Title: ABCC10 – ATP-binding cassette sub-family C member 10, Homo sapiens [Q5T3U5]

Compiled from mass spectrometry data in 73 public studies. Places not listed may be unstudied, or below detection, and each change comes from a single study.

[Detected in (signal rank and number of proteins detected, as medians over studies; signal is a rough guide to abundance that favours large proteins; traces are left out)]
  epithelium overlying fibroblastic foci	no. 520 of 2500 (1 study)
  iPSC-derived macrophages	no. 2400 of 9100 (1 study)
  valve interstitial cells	no. 2400 of 7600 (1 study)
  hepatocyte-like cells	no. 1600 of 3300 (1 study)
  hepatic stellate cells	no. 2500 of 6400 (1 study)
  NCI-H929 cells	no. 3100 of 8500 (1 study)
  heart left ventricle	no. 2800 of 5500 (1 study)
  N/TERT-1 keratinocytes	no. 3200 of 6900 (1 study)
  aortic smooth muscle cells	no. 3100 of 5300 (1 study)
  organotypic epidermis	no. 3700 of 6700 (1 study)
  cultured adipocytes	no. 3500 of 6000 (1 study)
  mesenchymal stem cells	no. 3800 of 6800 (1 study)
  D283 Med cells	no. 4600 of 9600 (1 study)
  cultured breast cell line	no. 4000 of 6900 (1 study)
  JJN-3 cells	no. 4500 of 8400 (1 study)
  kidney tubular epithelial cells	no. 4700 of 9200 (1 study)
  proximal tubular epithelial cells	no. 3900 of 6400 (1 study)
  COR-L24 cells	no. 4600 of 8500 (1 study)
  breast	no. 4400 of 7300 (1 study)
  patient-derived tumoroids	no. 4200 of 6600 (1 study)
  Huh7 cells	no. 4900 of 9100 (2 studies, 3700 to 6100)
  HCT116 cells	no. 5500 of 11000 (1 study)
  HepG2 cells	no. 4900 of 8200 (3 studies, 3300 to 5200)
  MEL202 R625G-DEG cells	no. 5000 of 7900 (1 study)
  BT-20 cells	no. 5100 of 8100 (1 study)
  melanoma cells	no. 5000 of 7400 (1 study)
  SH-SY5Y cells	no. 5400 of 8700 (1 study)
  HEK293 cells	no. 5800 of 9200 (2 studies, 4800 to 6700)
  LS180 cells	no. 6300 of 11000 (1 study)
  PC-3 cells	no. 5800 of 9000 (1 study)
  KCNR cells	no. 5800 of 8700 (1 study)
  MAST109 cells	no. 5800 of 8700 (1 study)
  HEK293T cells	no. 5700 of 8100 (1 study)
  cultured cancer cells	no. 5800 of 8300 (1 study)
  MDA-MB-231 cells	no. 6200 of 9400 (1 study)
  MDA-MB-468 cells	no. 7000 of 11000 (1 study)
  SK-MEL-28 cells	no. 7300 of 11000 (1 study)

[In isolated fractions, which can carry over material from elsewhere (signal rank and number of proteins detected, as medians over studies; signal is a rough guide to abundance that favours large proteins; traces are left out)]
  LAPC-4 cells, extracellular vesicles	no. 55 of 5600 (1 study)
  HEK293T cells, lysosomes	no. 410 of 2700 (1 study)
  metastatic melanoma tissue, extracellular vesicles	no. 1400 of 6000 (1 study)
  A549 cells, late endosomes (Homo sapiens with Influenza A virus)	no. 1800 of 7200 (1 study)

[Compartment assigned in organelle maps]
  Golgi apparatus, including endosome and lysosome (UniProt gives cell membrane and basolateral cell membrane)	HCC827 cells, MCF7 cells, NCI-H322 cells, U251 cells
  lysosome (UniProt gives cell membrane and basolateral cell membrane)	HEK293 cells, SGBS adipocytes, iNeurons

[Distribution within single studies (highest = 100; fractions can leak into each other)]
  pleura cancer cell lines 100, soft tissue cancer cell lines 64, upper aerodigestive tract cancer cell lines 63, thyroid cancer cells 63, down to haematopoietic and lymphoid cancer cell lines 28
  HCC1937 cells 100, HCC1954 cells 71, HCC70 cells 66, LCC2 cells 62, down to HCC1569 cells 47
  TALL-104 cells 100, PEER cells 71, MOLT-13 cells 59, COG-LL-317 cells 58, down to COG-LL-319h cells 19
  fractions of HEK293T cells: REEP5-positive ER membrane vesicles 100, microsomes 23, whole 16

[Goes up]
  FBL knockdown vs scrambled control, 96 h — cultured human cells — 1.4x (n=3)
  embryoid body differentiation vs undifferentiated stem cells — embryoid bodies differentiated from human HS980 embryonic stem cells vs human HS980 embryonic stem cells — 1.5x (n=3)
  neoplastic parenchyma vs histologically healthy acinar parenchyma — microdissected parenchymal regions of pancreas from pancreatic ductal adenocarcinoma patients — 11x (n=9)
  HSV-1 infection 48 h vs 0 h — human gingival fibroblasts cultured in vitro — 1.5x (n=3)
  hypoxia (1% O2, 1 week) vs normoxia (21% O2) — human HEK293 wild-type cells — 1.7x (n=3)
  ATP5PD knockout vs wild type — human HEK293T cells — 2x (n=3)
  PHD2 and GSTP1 double knockout vs control — human HT29 colorectal cancer cells — 1.8x (n=3)
  replicative senescent vs proliferative, both ATP-supplemented — NP-40-insoluble fraction of human IMR90 lung fibroblasts — 1.7x (n=4)
  replicative senescent vs proliferative — NP-40-soluble fraction of human IMR90 lung fibroblasts — 1.5x (n=4)
  replicative senescent vs proliferative, both ATP-supplemented — NP-40-soluble fraction of human IMR90 lung fibroblasts — 1.5x (n=4)
  Inflachromene (5 days) vs untreated — proliferative early-passage human IMR90 lung fibroblasts — 2.1x (n=3)
  induced hepatocytes vs iPSCs, both control — induced hepatocytes differentiated from human iPSCs in culture vs human induced pluripotent stem cells — 2.5x (n=5)
  Ngn2-induced neurons (18 days) vs hiPSCs — human hiPSC-derived Ngn2-induced neurons vs human hiPSCs — 5.8x (n=2)
  day 2 vs day 0 of neuronal differentiation — H9 human embryonic stem cells differentiating into induced neurons by NGN2 induction — 1.4x (n=2)
  day 4 vs day 0 of neuronal differentiation — H9 human embryonic stem cells differentiating into induced neurons by NGN2 induction — 1.7x (n=2)
  day 6 vs day 0 of neuronal differentiation — H9 human embryonic stem cells differentiating into induced neurons by NGN2 induction — 1.8x (n=2)
  day 8 vs day 0 of neuronal differentiation — H9 human embryonic stem cells differentiating into induced neurons by NGN2 induction — 2x (n=2); this study has 2 more such comparisons
  day 7 of neuronal induction vs undifferentiated iPSCs — human iPSC-derived cells carrying doxycycline-inducible NGN2, cultured feeder-free — 2.1x (n=3)
  day 14 of neuronal induction vs undifferentiated iPSCs — human iPSC-derived cells carrying doxycycline-inducible NGN2, cultured feeder-free — 2.7x (n=3)
  day 60 vs day 5 of maturation, cTnC D65A mutant — human iPSC-derived cardiomyocytes — 6.7x (n=3)
  day 17 of differentiation vs day 0 — human induced pluripotent stem cells differentiated into keratinocytes in culture — 2.8x (n=5)
  day 3 of neuronal differentiation vs undifferentiated iPSCs — human KOLF2.1J iPSCs differentiated into neurons in culture — 1.7x (n=5)
  day 7 of neuronal differentiation vs undifferentiated iPSCs — human KOLF2.1J iPSCs differentiated into neurons in culture — 3x (n=5)
  day 21 of neuronal differentiation vs undifferentiated iPSCs — human KOLF2.1J iPSCs differentiated into neurons in culture — 2x (n=5)
  day 4 of differentiation vs day 0 iPSCs — human Ff-I01 iPSCs differentiated into hepatocyte-like cells in 2D culture — 1.9x (n=2)
  day 7 of differentiation vs day 0 iPSCs — human Ff-I01 iPSCs differentiated into hepatocyte-like cells in 2D culture — 1.7x (n=3)
  day 9 of differentiation vs day 0 iPSCs — human Ff-I01 iPSCs differentiated into hepatocyte-like cells in 2D culture — 2.4x (n=3)
  day 11 of differentiation vs day 0 iPSCs — human Ff-I01 iPSCs differentiated into hepatocyte-like cells in 2D culture — 3.7x (n=3); this study has 3 more such comparisons
  imatinib-resistant ImR vs parental K562, both drug-free — human K562 chronic myeloid leukemia cells and their imatinib-resistant derivative ImR — 1.6x (n=4)
  doxycycline-induced CDS2 knockout vs DMSO vehicle — human OMM2.5 uveal melanoma cells expressing Cas9 with a doxycycline-inducible CDS2 sgRNA — 1.6x (n=3)
  500 nM brequinar (7 days) vs DMSO — human PaTu-8902 pancreatic cancer cells — 1.7x (n=3)
  5 uM brequinar (7 days) vs DMSO — human PaTu-8902 pancreatic cancer cells — 1.5x (n=3)
  day 18 vs day 0 of neuronal induction, 2D culture — human ReNcell neural stem cells differentiated into neurons — 1.5x (n=2)
  day 3 vs day 0 of neuronal induction, 3D culture — human ReNcell neural stem cells differentiated into neurons — 1.5x (n=2)
  day 8 vs day 0 of neuronal induction, 3D culture — human ReNcell neural stem cells differentiated into neurons — 1.4x (n=2)
  day 18 vs day 0 of neuronal induction, 3D culture — human ReNcell neural stem cells differentiated into neurons — 1.5x (n=2)
  differentiation for 10 days vs undifferentiated, wild type — human SH-SY5Y neuroblastoma cells — 2.5x (n=3)
  aging vs control — human WI-38 fibroblast cells — 2.2x

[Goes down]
  CB039 (24 h) vs DMSO — human HCT-116 colon cancer cells — 1.6x (n=4)
  MLN4924 (2 µM, 24 h) vs DMSO — human HEK293T cells — 1.9x (n=3)
  LYSET knockout vs wild type — lysosomes purified from human HEK293T cells — 1.9x (n=3)
  HNF4A DNA-binding domain deletion vs wild type, at day 16 — immature hepatocytes (day 16 of differentiation) derived from human embryonic stem cells — 1.8x (n=4)
  iPSC 201B7 vs parental dermal fibroblasts — human induced pluripotent stem cells 201B7 vs human dermal fibroblasts HDF1388 in culture — 6.8x (n=3)
  ATP6V1E1 knockdown vs non-targeting control — lysosomes isolated by Lyso-IP from human K562 CRISPRi cells (total lysosomal extract) — 2x (n=3)
  IFN-γ (24 h) vs no IFN-γ, both with PTP4A1 siRNA — human NCI-H1944 lung adenocarcinoma cells — 1.4x (n=3)

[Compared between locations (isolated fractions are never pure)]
  late vs early endosomes, infected without amphotericin B — Homo sapiens A549 cells — 5.2x higher (n=3)
  hepatic stellate cells vs hepatocytes — Homo sapiens — 6.8x higher (n=3)

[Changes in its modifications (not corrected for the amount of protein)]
  S852 phosphorylation (Q5T3U5): copanlisib plus subasumstat (24 h) vs vehicle control (24 h) — human pancreatic ductal adenocarcinoma cells — 1.5x higher (n=3)